**Small molecules identified in female mouse lung by untargeted LC-MS/MS**

Lungs were taken from adult female mice that had been injected intraperitoneally once with ampicillin, vancomycin or saline, one or six days before dissection. Tissue homogenates were extracted in methanol and run by reversed-phase LC-MS/MS in positive mode, with names assigned by matching fragment spectra to libraries. All treatments and time points are pooled.

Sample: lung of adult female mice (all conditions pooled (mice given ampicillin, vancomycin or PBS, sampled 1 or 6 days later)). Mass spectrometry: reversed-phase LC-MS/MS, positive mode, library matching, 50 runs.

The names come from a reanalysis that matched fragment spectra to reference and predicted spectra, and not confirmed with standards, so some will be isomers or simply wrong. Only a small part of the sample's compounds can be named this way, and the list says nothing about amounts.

| name | runs identified in |
| --- | --- |
| Arginine | 50/50 |
| Pantothenic acid | 50/50 |
| Phosphocholine | 50/50 |
| Glycerophosphocholine | 49/50 |
| Methionine | 43/50 |
| Ergothioneine | 42/50 |
| S-Adenosylhomocysteine | 42/50 |
| Taurine | 26/50 |
| N6-Succinyladenosine | 25/50 |
| Uric acid | 22/50 |
| Glu-Tyr | 19/50 |
| Spermine | 15/50 |
| Cysteinylglycine | 13/50 |
| Spermidine | 9/50 |
| S-Adenosylmethionine | 8/50 |
| Histidine | 7/50 |
| CAR 2:0 | 5/50 |
| Riboflavin | 4/50 |

Choline metabolites such as phosphocholine and glycerophosphocholine, which relate to the membrane and surfactant phosphatidylcholine abundant in lung, were seen in nearly every run. Lung is heavily perfused, so part of the signal, for example ergothioneine, may come from blood. The number of runs is larger than the number of mice, so some runs are repeated samples from the same animals.